DHX30 ATP-dependent RNA helicase DHX30 in Bos taurus [Q2NKY8]

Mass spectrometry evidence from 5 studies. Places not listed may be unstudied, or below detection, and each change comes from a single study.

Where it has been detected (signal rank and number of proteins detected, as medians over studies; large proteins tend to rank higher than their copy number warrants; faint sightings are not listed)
  anterior pituitary  no. 1700 of 3800 (1 study)
  MDBK cells  no. 2100 of 3100 (1 study)
  myoblasts  no. 2600 of 4800 (1 study)
  MDBK cells (Bos taurus with Caprine alphaherpesvirus 1)  no. 2100 of 3100 (1 study)
  kidney  no. 3000 of 5200 (1 study)
  arcuate nucleus  no. 2700 of 4300 (1 study)